Title: PC 20:4_21:1

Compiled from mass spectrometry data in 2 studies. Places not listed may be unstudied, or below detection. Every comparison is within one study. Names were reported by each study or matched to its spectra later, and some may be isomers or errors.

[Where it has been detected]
- MIA PaCa-2 cells (Homo sapiens) | 1 study
- bone marrow-derived macrophages (Mus musculus) | 1 study

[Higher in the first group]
- LPS plus IFNγ vs untreated — bone marrow-derived macrophages from mice — 2.3× (n=4)

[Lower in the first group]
- hippuric acid pre-treatment vs none, both stimulated with LPS plus IFNγ — bone marrow-derived macrophages from mice — 1.6× (n=4)